# Rho GTPase activating protein 4 (Arhgap4) in Mus musculus [B1AUX5]

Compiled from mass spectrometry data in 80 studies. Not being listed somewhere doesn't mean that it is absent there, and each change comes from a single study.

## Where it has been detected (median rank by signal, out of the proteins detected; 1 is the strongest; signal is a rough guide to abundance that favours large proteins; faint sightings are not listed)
• B cells | no. 530 of 6000 (3 studies, 490 to 1100)
• bone marrow neutrophils | no. 490 of 3800 (2 studies, 310 to 670)
• lung neutrophils | no. 510 of 4000 (2 studies, 450 to 580)
• spleen B cells | no. 690 of 5900 (2 studies, 660 to 710)
• blood basophils | no. 670 of 3700 (1 study)
• spleen T cells | no. 730 of 3300 (1 study)
• naive CD8+ T cells | no. 870 of 4700 (2 studies, 810 to 930)
• CD4+ T cells | no. 1100 of 7100 (7 studies, 780 to 2300)
• induced regulatory T cells | no. 830 of 3800 (1 study)
• activated B cells | no. 1300 of 7800 (2 studies, 890 to 1700)
• T cells | no. 1100 of 5100 (2 studies, 1000 to 1100)
• blood myeloid cells | no. 1200 of 6000 (1 study)
• naive CD4+ T cells | no. 880 of 3100 (1 study)
• AML cells | no. 1300 of 5600 (1 study)
• peritoneal exudate cells | no. 1200 of 4700 (1 study)
• blood progenitor cells | no. 1600 of 8300 (1 study)
• spleen | no. 1500 of 6600 (5 studies, 750 to 2600)
• marginal zone B cells | no. 1300 of 4900 (1 study)
• splenic marginal zone B cells | no. 1300 of 4900 (1 study)
• Th2 cells | no. 1600 of 7200 (2 studies)
• lineage-negative bone marrow cells | no. 1200 of 4000 (1 study)
• forearm bone | no. 1700 of 6400 (1 study)
• bone marrow inflammatory monocytes | no. 1700 of 6700 (1 study)
• calvaria | no. 1400 of 4600 (1 study)
• femur | no. 1700 of 6200 (1 study)
• cytotoxic T cells | no. 1800 of 6600 (5 studies, 1600 to 2000)
• pelvis | no. 1700 of 6100 (1 study)
• bone marrow | no. 1500 of 4400 (4 studies, 1200 to 2400)
• peritoneal mast cells | no. 1600 of 4700 (1 study)
• CD8+ T cells | no. 1900 of 6600 (8 studies, middle half 1200 to 2500)
• bone marrow monocytes | no. 1700 of 4100 (1 study)
• kidney abscess (Mus musculus with Staphylococcus aureus) | no. 1200 of 2100 (1 study)
• lymph node T cells | no. 2300 of 7000 (1 study)
• synovial fluid | no. 1200 of 2000 (1 study)
• preosteoclasts | no. 2000 of 5600 (1 study)
• mast cells | no. 2200 of 6600 (1 study)
• Hoxb8-derived macrophages | no. 2000 of 5100 (2 studies, 1800 to 2200)
• peritoneal macrophages | no. 2400 of 6800 (1 study)
• Hoxb8-derived neutrophils | no. 1900 of 3900 (1 study)
• splenic red pulp macrophages | no. 2500 of 6400 (1 study)
• Ba/F3 cells | no. 2300 of 4900 (1 study)
• thymus | no. 3100 of 8000 (1 study)
• microglia | no. 3100 of 6300 (3 studies, 2600 to 3100)
• bone marrow-derived macrophages | no. 3100 of 6200 (3 studies, 1200 to 3200)
• gonadal white adipocytes | no. 3500 of 7600 (1 study)
• hematopoietic progenitor cells | no. 3500 of 6600 (1 study)
• Th17 cells | no. 3300 of 6000 (1 study)
• cultured microglia | no. 3800 of 7000 (1 study)
• lung | no. 5100 of 8000 (2 studies, 4000 to 6100)

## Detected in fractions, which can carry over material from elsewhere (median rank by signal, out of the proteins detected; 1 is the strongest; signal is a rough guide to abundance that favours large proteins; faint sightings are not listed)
• bone marrow neutrophils, neutrophil extracellular traps | no. 800 of 4600 (1 study)
• bone marrow neutrophils, neutrophil extracellular traps (Mus musculus with SFTS virus) | no. 1000 of 4200 (1 study)

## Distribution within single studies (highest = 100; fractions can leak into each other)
• microglia 100, cultured microglia 32
• bone marrow 100, spleen 46, lung 18

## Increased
• primary B cells from mouse lymph nodes; MYCi361 vs untreated, both activated: 1.6× (n=3)
• distal colon of mice; treated vs untreated: 1.6× (n=8)
• neutrophils differentiated from mouse Hoxb8 cells for 4 days vs mouse Hoxb8 cell-derived progenitors, before differentiation; day 4 neutrophils vs day 0 progenitors, control cells: 4.6× (n=3)
• liver of mice; CDAHFD vs regular chow: 1.6× (n=6)
• cultured primary mouse mast cells; IL-4 and IL-33 vs untreated: 1.6× (n=4)
• proximal colon of mice; treated vs untreated: 1.9× (n=8)
• spleen of C57BL/6J mice; 4 weeks vs 1 week of age: 2.5× (n=10)

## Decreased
• primary B cells from mouse lymph nodes, activated in culture; LPS + IL-4 stimulation vs naive: 2.7× (n=3)
• primary B cells from mouse lymph nodes; activated vs naive: 2.9× (n=3)
• CD19+ B cells sorted from lymph nodes of adult C57BL/6 mice; LPS and IL-4 (24 h) vs naive: 2.2× (n=3)
• splenic CD23+ B cells from mice, purified and stimulated in vitro; TLR9 ligand added vs none, in wild-type B cells stimulated with anti-IgM and anti-CD40: 1.9× (n=4)
• splenic CD23+ B cells from mice, purified and stimulated in vitro; TLR9 ligand added vs none, in Rock1 knockout B cells stimulated with anti-IgM and anti-CD40: 1.7× (n=4)
• B cells purified from lymph nodes of adult C57BL/6 mice; anti-CD40 (40 h) vs naive: 1.6× (n=3)
• B cells purified from lymph nodes of adult C57BL/6 mice; anti-CD40 + IL-4 (40 h) vs naive: 3.7× (n=3)
• B cells purified from lymph nodes of adult C57BL/6 mice; anti-IgM (40 h) vs naive: 3.1× (n=3)
• B cells purified from lymph nodes of adult C57BL/6 mice; anti-IgM + anti-CD40 (40 h) vs naive: 5.4× (n=3); this study has 2 more such comparisons
• primary CD4+ T cells from mice transduced with an empty vector; CD3/CD28 activation for 24 h vs non-stimulated, empty vector: 2.4× (n=4)
• primary CD4+ T cells from mice transduced with an empty vector; CD3/CD28 activation for 48 h vs non-stimulated, empty vector: 3.9× (n=4)
• CD8+ T cells from wild-type mice; CD3/CD28 stimulation for 48 h vs not stimulated, Foxk1 knockout: 4.5× (n=4)
• naive CD4+ T cells purified from spleens of mice; 24 h activation with anti-CD3/CD28 vs resting, young mice: 3× (n=3)

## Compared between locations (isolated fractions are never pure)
• Mus musculus; abscess vs cortex, 4 days post infection: quantified only in Abscess 4 dpi (n=3)

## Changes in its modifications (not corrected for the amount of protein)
• S683 phosphorylation (Q3TE27): mouse Ba/F3 pro-B cells expressing JAK2; EPO vs untreated, wild-type JAK2: quantified only in WT EPO (n=4)
• S751 phosphorylation (Q3TE27): mouse Ba/F3 pro-B cells expressing JAK2; JAK2 V617F vs wild-type JAK2, both untreated: 2.4× lower (n=4)
• S939 phosphorylation (Q80Z68): mouse Ba/F3 cells expressing FLT3-ITD with the insertion in the juxtamembrane domain; quizartinib (24 h) vs untreated: 2× lower (n=4)